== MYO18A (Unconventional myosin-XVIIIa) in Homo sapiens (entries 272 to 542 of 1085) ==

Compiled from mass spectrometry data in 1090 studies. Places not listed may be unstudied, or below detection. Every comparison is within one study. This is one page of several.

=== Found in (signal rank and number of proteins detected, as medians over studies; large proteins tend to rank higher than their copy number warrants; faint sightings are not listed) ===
heart [rank 1200 of 4200 (3 studies, 470 to 1700)]
colon [rank 1200 of 4400 (5 studies, 1100 to 1900)]
U-87 MG cells [rank 1300 of 5200 (4 studies, 970 to 2600)]
HPAF-II cells [rank 960 of 2700 (3 studies, 850 to 1400)]
liver [rank 1300 of 4800 (18 studies, middle half 1100 to 1800)]
monocytes [rank 1000 of 2900 (4 studies, 390 to 1600)]
naive B cells [rank 1100 of 3300 (2 studies, 1000 to 1100)]
BT-20 cells [rank 1500 of 6000 (2 studies, 370 to 2500)]
iPSC-derived cortical neurons [rank 1400 of 5500 (2 studies, 130 to 2700)]
ARPE-19 cells [rank 1500 of 6600 (2 studies, 330 to 2700)]
pancreatic tumor [rank 1600 of 7600 (3 studies, 910 to 1700)]
iPSC-derived dopaminergic neurons [rank 1800 of 8800 (1 study)]
skin organoid epidermis [rank 1600 of 7100 (1 study)]
monocyte-derived mature dendritic cells [rank 1200 of 3900 (1 study)]
exocrine pancreas parenchyma [rank 950 of 2500 (1 study)]
MKN45 cells [rank 950 of 2400 (1 study)]
pancreatic stroma [rank 860 of 2000 (1 study)]
left ventricle [rank 1400 of 5000 (5 studies, 750 to 2300)]
middle temporal gyrus [rank 1100 of 3200 (1 study)]
sensorimotor cortex [rank 1100 of 3200 (1 study)]
tumor interstitial fluid [rank 920 of 2200 (1 study)]
BxPC-3 cells [rank 1100 of 3400 (2 studies)]
iPSC-derived myoblasts [rank 1500 of 5700 (1 study)]
brain [rank 1300 of 4700 (5 studies, 700 to 2900)]
lentoid bodies [rank 1800 of 8700 (1 study)]
mammary epithelial and breast cancer cell lines [rank 1300 of 4300 (1 study)]
limbal epithelial stem cells [rank 1300 of 4100 (1 study)]
glioblastoma cells [rank 1600 of 6400 (5 studies, 730 to 2800)]
HMy2.C1R cells [rank 1700 of 7700 (1 study)]
T47D cells [rank 1500 of 5700 (4 studies, 1000 to 3800)]
Caco-2 cells (Homo sapiens with Severe acute respiratory syndrome coronavirus 2) [rank 1400 of 5100 (4 studies, 300 to 2300)]
KCNR cells [rank 1900 of 8700 (1 study)]
pancreatic cancer cells [rank 1700 of 7000 (2 studies, 1300 to 2100)]
SUIT-2.028 cells [rank 830 of 1700 (1 study)]
Huh7 cells [rank 1700 of 7400 (9 studies, middle half 850 to 2500)]
NUGC cells [rank 950 of 2200 (1 study)]
Panc 10.05 cells [rank 1500 of 5500 (1 study)]
cerebral organoids [rank 1600 of 6100 (7 studies, 810 to 1900)]
dental pulp stem cells [rank 1300 of 4400 (1 study)]
A549 cells (Homo sapiens with Severe acute respiratory syndrome coronavirus 2) [rank 1300 of 4100 (4 studies, 320 to 1600)]
colon goblet cells [rank 1600 of 6800 (1 study)]
Ramos cells [rank 1500 of 5500 (4 studies, 750 to 2000)]
tonsil [rank 1400 of 5000 (1 study)]
NB4 cells [rank 1400 of 4900 (2 studies, 1200 to 1700)]
THP-1 macrophages [rank 1400 of 4800 (8 studies, middle half 1200 to 1900)]
A-498 cells [rank 1500 of 5300 (2 studies, 810 to 2200)]
kidney tubules [rank 1400 of 5000 (1 study)]
osteoblasts [rank 1700 of 7100 (1 study)]
HCT-15 cells [rank 1500 of 5400 (1 study)]
cancer cell lines [rank 1700 of 6900 (2 studies, 650 to 2700)]
H441 cells [rank 1800 of 7600 (3 studies)]
patient-derived tumoroids [rank 1700 of 6600 (1 study)]
Caco-2 cells [rank 1400 of 4900 (6 studies, 760 to 2400)]
right atrial appendage [rank 1300 of 3900 (1 study)]
LN-229 cells [rank 680 of 1100 (1 study)]
bone marrow plasma cells [rank 1500 of 4900 (2 studies, 440 to 2500)]
substantia nigra [rank 1500 of 5000 (2 studies, 1100 to 1900)]
HPNE cells [rank 1500 of 4900 (1 study)]
T24 cells [rank 1800 of 7700 (2 studies, 1100 to 2600)]
KGN cells [rank 1300 of 4100 (3 studies, 1200 to 2100)]
mature monocyte-derived dendritic cells [rank 1300 of 3800 (1 study)]
olfactory bulb [rank 1200 of 3000 (2 studies, 1100 to 1200)]
Calu-3 cells (Homo sapiens with Severe acute respiratory syndrome coronavirus 2) [rank 1800 of 7400 (4 studies, 370 to 2500)]
nasal mucosa [rank 1300 of 4000 (1 study)]
interventricular septum [rank 1600 of 5400 (1 study)]
CD8+ CAR-T cells [rank 1700 of 6400 (1 study)]
placenta barrier model [rank 1800 of 7000 (1 study)]
K029A cells [rank 1700 of 6600 (1 study)]
dermis [rank 1100 of 2500 (2 studies, 500 to 1600)]
NCI-H1975 cells [rank 1600 of 5500 (2 studies, 1000 to 2100)]
BT-474 cells [rank 1600 of 5800 (4 studies, 490 to 3000)]
Huh1 cells [rank 1700 of 5900 (2 studies, 620 to 2700)]
B cells [rank 1200 of 2900 (3 studies, 200 to 1900)]
Hs 578T cells [rank 1600 of 5600 (2 studies, 1000 to 2200)]
HFF-1 cells (Homo sapiens with Human betaherpesvirus 5) [rank 1500 of 5100 (1 study)]
HSB-2 cells [rank 1200 of 3300 (1 study)]
B-ALL cells [rank 930 of 1800 (1 study)]
embryonic stem cells [rank 1800 of 6900 (5 studies, 940 to 2300)]
HPB-ALL cells [rank 1200 of 3200 (1 study)]
LS174T cells [rank 1500 of 4700 (2 studies, 1200 to 1800)]
SU.86.86 cells [rank 2000 of 7900 (1 study)]
olfactory neuroepithelial cells [rank 1200 of 2900 (1 study)]
high-grade glioma [rank 1500 of 4600 (1 study)]
HCA2 fibroblasts [rank 980 of 2000 (1 study)]
CD4+ T cells [rank 1600 of 5200 (4 studies, 910 to 3800)]
bone marrow mesenchymal stromal cells [rank 1700 of 5800 (1 study)]
KM12SM cells [rank 1800 of 6700 (1 study)]
ALL-SIL cells [rank 1300 of 3300 (1 study)]
MAST109 cells [rank 2100 of 8700 (1 study)]
ileal surface epithelium [rank 720 of 1100 (1 study)]
HEK293 Flp-In cells [rank 2000 of 8400 (1 study)]
CD8+ T cell clones [rank 1200 of 2800 (1 study)]
liver microtissues [rank 820 of 1300 (1 study)]
NCI-H292 cells [rank 1700 of 6000 (1 study)]
type 1 skeletal muscle fibers [rank 980 of 1900 (1 study)]
epidermis [rank 1100 of 2300 (3 studies, 650 to 1600)]
activated CD4+ T cells [rank 1300 of 3400 (1 study)]
low-grade serous ovarian cancer cells [rank 1300 of 3400 (1 study)]
N/TERT keratinocytes [rank 1600 of 4700 (1 study)]
PNT1A cells [rank 1700 of 5300 (1 study)]
T-REx-293 cells [rank 1900 of 7100 (2 studies, 1200 to 2600)]
gingival crevicular fluid (Homo sapiens with microbial community) [rank 1100 of 2500 (1 study)]
myocardium [rank 1200 of 2800 (1 study)]
VCaP cells [rank 1800 of 6300 (2 studies, 1200 to 2400)]
pancreatic ductal adenocarcinoma xenograft (Homo sapiens with Mus musculus) [rank 1200 of 2800 (1 study)]
MCF7 cells [rank 1900 of 6900 (15 studies, middle half 1300 to 2700)]
K562 cells [rank 1900 of 6900 (19 studies, middle half 1200 to 2500)]
prostate tumor orthograft (Homo sapiens with Mus musculus) [rank 1300 of 3000 (1 study)]
A375 cells [rank 1800 of 6000 (13 studies, middle half 1200 to 2300)]
skin [rank 1400 of 3400 (9 studies, middle half 1100 to 1500)]
liver sinusoidal endothelial cells [rank 1900 of 6800 (1 study)]
JeKo-1 cells [rank 1700 of 5500 (1 study)]
stratum corneum [rank 1400 of 3500 (1 study)]
thymus [rank 1300 of 3100 (1 study)]
transplanted colon organoids [rank 1600 of 4700 (1 study)]
RERF-LC-KJ cells [rank 1300 of 3300 (1 study)]
pancreatic duct-like organoids [rank 1700 of 5200 (2 studies, 1300 to 2100)]
induced regulatory T cells [rank 1400 of 3500 (1 study)]
induced pluripotent stem cells [rank 2000 of 7300 (15 studies, middle half 1600 to 2900)]
Ishikawa cells [rank 1700 of 5400 (2 studies, 1600 to 1800)]
bone marrow reticulocytes [rank 990 of 1700 (1 study)]
T cells [rank 1500 of 3700 (7 studies, 1100 to 1900)]
adrenal gland [rank 2000 of 6900 (2 studies, 1800 to 2100)]
type 2 skeletal muscle fibers [rank 1100 of 1900 (1 study)]
SIG-M5 cells [rank 1800 of 5800 (1 study)]
A431 cells [rank 2200 of 7900 (3 studies, 1800 to 3000)]
DLD-1 cells [rank 1500 of 3800 (9 studies, middle half 1100 to 2200)]
HepG2 cells [rank 1900 of 6200 (19 studies, middle half 1500 to 2400)]
soleus muscle [rank 1700 of 4700 (2 studies, 1100 to 2200)]
LP-1 cells [rank 2200 of 8100 (1 study)]
colon mucosa [rank 1500 of 3700 (4 studies, 1300 to 1800)]
CHME3 cells [rank 1500 of 3800 (1 study)]
HFF-1 cells [rank 1800 of 5400 (3 studies, 1500 to 2400)]
PSN1 cells [rank 2300 of 8900 (1 study)]
primary hepatocytes [rank 1800 of 5400 (2 studies)]
C3A cells [rank 1500 of 3400 (1 study)]
giant cell tumor of bone cells [rank 2100 of 7000 (1 study)]
PEO1 cells [rank 2000 of 6300 (1 study)]
SaOS-2 cells [rank 1800 of 5400 (2 studies, 1500 to 2100)]
MNT-1 cells [rank 1900 of 5800 (2 studies, 1600 to 2200)]
craniopharyngioma [rank 1500 of 3600 (1 study)]
oral squamous cell carcinoma [rank 1700 of 4600 (1 study)]
OPM-2 cells [rank 2300 of 8100 (1 study)]
CD8+ T cells [rank 1200 of 2400 (2 studies, 1100 to 1300)]
low-grade serous ovarian carcinoma cell lines [rank 1900 of 5500 (1 study)]
MCF10A cells [rank 2100 of 6800 (6 studies, 560 to 2900)]
Calu-3 cells [rank 2200 of 7400 (2 studies, 1900 to 2500)]
iPSC-derived astrocytes (Homo sapiens with JC polyomavirus) [rank 2200 of 7600 (1 study)]
meninges [rank 1400 of 3100 (1 study)]
dermal microvascular endothelial cells [rank 2100 of 6700 (2 studies, 590 to 3600)]
osteosarcoma cells [rank 2200 of 7100 (1 study)]
trophoblast stem cells [rank 1800 of 5200 (2 studies, 680 to 3000)]
OVCAR-8 cells [rank 2000 of 6300 (2 studies, 1400 to 2700)]
cortical neurons [rank 1200 of 2200 (1 study)]
MDA-MB-231 cells [rank 1800 of 5100 (25 studies, middle half 770 to 2200)]
MO3.13 cells [rank 1100 of 1700 (1 study)]
bone marrow mesenchymal stem cells [rank 1900 of 5500 (2 studies, 1900 to 2000)]
dentate gyrus [rank 1800 of 4900 (1 study)]
Mast97 cells [rank 2400 of 8700 (1 study)]
KM12C cells [rank 2100 of 6800 (1 study)]
colon organoids [rank 1500 of 3300 (3 studies, 670 to 2100)]
iPSC-derived macrophages [rank 1800 of 4500 (4 studies, 1600 to 2000)]
SUM159PT cells [rank 2000 of 5600 (5 studies, 380 to 3800)]
22Rv1 cells [rank 1900 of 5200 (7 studies, 620 to 2800)]
Purkinje cells [rank 1500 of 3400 (1 study)]
breast tumor [rank 1800 of 4600 (5 studies, 1200 to 2200)]
hESC-derived organoids [rank 2200 of 7200 (1 study)]
A431/CCKBR cells [rank 1600 of 3500 (1 study)]
skin fibroblasts [rank 1700 of 3900 (6 studies, 1200 to 2900)]
cerebellar cortex [rank 1000 of 1500 (1 study)]
SW620 cells [rank 2200 of 6700 (4 studies, 1400 to 3200)]
HepAD38 cells [rank 1800 of 4400 (1 study)]
PANC-1 and stellate cell co-culture [rank 1200 of 2200 (1 study)]
A549-ACE2 cells (Homo sapiens with Severe acute respiratory syndrome-related coronavirus) [rank 2000 of 5700 (1 study)]
bone marrow stromal stem cells [rank 1600 of 3700 (1 study)]
LX-2 cells [rank 2300 of 7300 (2 studies, 2000 to 2600)]
SQ20B cells [rank 1500 of 3200 (1 study)]
monocytes (Homo sapiens with Zika virus) [rank 1400 of 2800 (1 study)]
HCT116 cells [rank 2100 of 6000 (23 studies, middle half 1700 to 2600)]
MKN cells [rank 1300 of 2200 (1 study)]
pancreas [rank 2100 of 6200 (3 studies, 1700 to 2800)]
MV4-11 cells [rank 2300 of 7000 (4 studies, 920 to 3000)]
femoral artery [rank 1700 of 3600 (1 study)]
coronary artery smooth muscle cells [rank 1700 of 3700 (2 studies, 1000 to 2300)]
liver metastasis [rank 2300 of 7000 (1 study)]
sputum [rank 1400 of 2600 (1 study)]
oral squamous cell carcinoma tissue [rank 1200 of 1700 (1 study)]
kidney [rank 1800 of 4200 (4 studies, 780 to 2300)]
aortic smooth muscle cells [rank 2000 of 5300 (1 study)]
RT-112 cells [rank 1400 of 2600 (1 study)]
OVCAR-3 cells [rank 2600 of 8700 (2 studies, 2000 to 3300)]
H1944 cells [rank 1400 of 2700 (1 study)]
neurons [rank 2100 of 5800 (1 study)]
RKO cells [rank 2300 of 6500 (6 studies, 1500 to 3200)]
lung [rank 2000 of 4700 (7 studies, 1100 to 2600)]
Flp-In T-REx 293 cells [rank 2600 of 8300 (1 study)]
amygdala [rank 1200 of 1700 (1 study)]
ascending colon [rank 1400 of 2300 (1 study)]
NB1 cells [rank 2600 of 8300 (2 studies, 2100 to 3200)]
pluripotent stem cells [rank 2200 of 5600 (1 study)]
sonicate fluid [rank 1500 of 2700 (1 study)]
epidermis of skin equivalent [rank 1700 of 3700 (1 study)]
stem cell-derived cerebral organoids [rank 2200 of 5600 (1 study)]
bile [rank 1300 of 2000 (2 studies)]
colorectal adenoma [rank 2100 of 5200 (2 studies, 1600 to 2600)]
brainstem [rank 1800 of 4000 (1 study)]
SK-MEL-2 cells [rank 2600 of 8000 (1 study)]
thoracic aorta [rank 2400 of 6800 (1 study)]
OCI cells [rank 1600 of 2900 (1 study)]
HPDE cells [rank 1500 of 2500 (1 study)]
SUIT-2 cells [rank 1500 of 2500 (1 study)]
parietal cortex [rank 1800 of 3700 (1 study)]
DAOY cells [rank 2500 of 7000 (1 study)]
honeycomb cyst airway [rank 1700 of 3500 (1 study)]
amnion [rank 1400 of 2100 (1 study)]
monocyte-derived macrophages [rank 2100 of 5000 (6 studies, 1100 to 2900)]
BJ fibroblasts [rank 1500 of 2500 (1 study)]
lymph node [rank 1300 of 2000 (1 study)]
DKFZ-BT40 cells [rank 2200 of 5600 (1 study)]
colorectal tumor [rank 2100 of 5100 (4 studies, 1400 to 3100)]
exocrine pancreas [rank 2300 of 5800 (2 studies, 2100 to 2500)]
frontal cortex [rank 1900 of 3900 (4 studies, 440 to 2500)]
glioma stem cells [rank 2500 of 7000 (3 studies, 1800 to 3100)]
breast [rank 2400 of 6600 (2 studies, 1300 to 3600)]
iPS cells [rank 2600 of 7100 (2 studies, 2300 to 2800)]
SW480 cells [rank 2500 of 6900 (7 studies, 1700 to 4400)]
MDA-MB-415 cells [rank 1900 of 4000 (1 study)]
ovarian clear cell carcinoma cells [rank 2400 of 6100 (1 study)]
KARPAS-45 cells [rank 1800 of 3400 (1 study)]
iPSC-derived astrocytes [rank 2500 of 6800 (4 studies, 1400 to 3600)]
HMC3 cells [rank 2700 of 8100 (2 studies, 2600 to 2900)]
EGI-1 cells [rank 2300 of 5800 (1 study)]
double-positive cells [rank 2300 of 5800 (1 study)]
WM239A cells [rank 2600 of 7200 (1 study)]
trigeminal ganglion [rank 1500 of 2300 (1 study)]
HEK293 cells [rank 2600 of 7100 (27 studies, middle half 2100 to 3200)]
HFF-1 cells (Homo sapiens with Monkeypox virus) [rank 1700 of 3000 (1 study)]
dermal fibroblasts [rank 2400 of 5800 (7 studies, 1800 to 3000)]
CFPAC-1 cells [rank 1500 of 2300 (1 study)]
telencephalic organoids [rank 2400 of 5900 (1 study)]
occipital cortex [rank 1900 of 3800 (1 study)]
meibomian gland carcinoma cells [rank 1900 of 3800 (1 study)]
OV81.2 cells [rank 2600 of 7200 (1 study)]
microglia [rank 2700 of 7200 (1 study)]
DKFZ-BT66 cells [rank 2400 of 5700 (1 study)]
olfactory mucosa [rank 1800 of 3300 (1 study)]
granulosa cells [rank 2300 of 5200 (2 studies, 1400 to 3100)]
jejunal enterocytes [rank 2500 of 6200 (1 study)]
cultured adipocytes [rank 2500 of 6000 (1 study)]
subcutaneous adipose tissue [rank 2200 of 4800 (2 studies, 1700 to 2700)]
NCI-H838 cells [rank 1800 of 3100 (1 study)]
skin tumor [rank 2600 of 6500 (1 study)]
adrenal medulla [rank 1600 of 2400 (1 study)]
temporal lobe [rank 2000 of 3800 (1 study)]
EBC-1 cells [rank 2700 of 7100 (1 study)]
SCC61 cells [rank 1900 of 3300 (1 study)]
Ewing sarcoma cells [rank 2800 of 7300 (1 study)]
A375R cells [rank 2400 of 5600 (1 study)]
H460 cells [rank 2600 of 6500 (1 study)]
CD4+ CAR-T cells [rank 2300 of 5100 (1 study)]
OKF6/TERT1 cells [rank 2100 of 4100 (1 study)]
Expi293F cells [rank 1900 of 3400 (1 study)]
HCC1937 cells [rank 2100 of 4100 (1 study)]
ovarian tumor [rank 2800 of 7300 (3 studies, 2300 to 5300)]
ovarian carcinoma [rank 2200 of 4400 (1 study)]
astrocytes (Homo sapiens with Human immunodeficiency virus 1 with Severe acute respiratory syndrome coronavirus 2) [rank 2500 of 5600 (1 study)]
astrocytes [rank 2500 of 5600 (1 study)]
paraganglioma [rank 1900 of 3500 (1 study)]
hepatocyte spheroids [rank 1900 of 3200 (3 studies, 1100 to 2100)]
astrocytes (Homo sapiens with Severe acute respiratory syndrome coronavirus 2) [rank 2500 of 5600 (1 study)]
U2OS cells [rank 2700 of 6700 (11 studies, middle half 1500 to 3200)]